## Fam160a2 FTS and Hook-interacting protein, Mus musculus [F8WHJ1]

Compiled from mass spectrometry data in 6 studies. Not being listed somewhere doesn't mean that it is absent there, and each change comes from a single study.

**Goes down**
* intestinal epithelial cells isolated from the colon of mice | wild-type Citrobacter rodentium infection vs uninfected | 1.3× (n=2)

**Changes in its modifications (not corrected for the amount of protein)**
* S516 phosphorylation (F8WHJ1): mouse embryonic stem cells grown in SILAC medium | etoposide (0.5 µM, 4 h) vs untreated | 2× lower (n=2)
* S524 phosphorylation (J3QP99): mouse embryonic stem cells (E14TG2a) differentiated towards epiblast-like cells | 30 min of epiblast-like cell induction vs untreated | 5.6× lower (n=4)
* S524 phosphorylation (J3QP99): mouse embryonic stem cells (E14TG2a) differentiated towards epiblast-like cells | 72 h of epiblast-like cell induction vs untreated | 4.4× lower (n=4)
* S524 phosphorylation (UID4568): mouse IB10 embryonic stem cells | 0.1 Gy X-rays vs unirradiated, 5 min after irradiation | 2.2× lower (n=6)
* S524 phosphorylation (UID4568): mouse IB10 embryonic stem cells | 1 Gy X-rays vs unirradiated, 5 min after irradiation | 4.8× lower (n=6)
* S524 phosphorylation (UID4568): mouse IB10 embryonic stem cells | 0.1 Gy X-rays vs unirradiated, 0.5 h after irradiation | 1.7× lower (n=6)
* S524 phosphorylation (UID4568): mouse IB10 embryonic stem cells | 0.1 Gy X-rays vs unirradiated, 24 h after irradiation | 2.1× lower (n=6)
* S529 phosphorylation (F8WHJ1): hippocampus of adult male C57BL/6N mice | pilocarpine-induced status epilepticus vs mock treatment, both 4 h after, diazepam given to both | 1.4× lower (n=4)
* S530 phosphorylation (A0A1C7CYU5): cultured hippocampal neurons from mouse embryos (DIV21) | high KCl (56 mM, 5 min) vs low KCl (5.6 mM, 5 min) | 2.5× lower (n=4)
* S543 phosphorylation (UID75288): mouse IB10 embryonic stem cells | 0.1 Gy X-rays vs unirradiated, 24 h after irradiation | 2.9× lower (n=6)
* S808 phosphorylation (F8WHJ1): hippocampus of adult male C57BL/6N mice | pilocarpine-induced status epilepticus vs mock treatment, both 4 h after, diazepam given to both | 1.4× lower (n=4)
* S834 phosphorylation (F8WHJ1): hippocampus of adult male C57BL/6N mice | pilocarpine-induced status epilepticus vs mock treatment, both 4 h after, diazepam given to both | 1.4× lower (n=4)
* S914 phosphorylation (A0A1C7CYU5): cultured hippocampal neurons from mouse embryos (DIV21) | high KCl (56 mM, 5 min) vs low KCl (5.6 mM, 5 min) | 2.2× lower (n=4)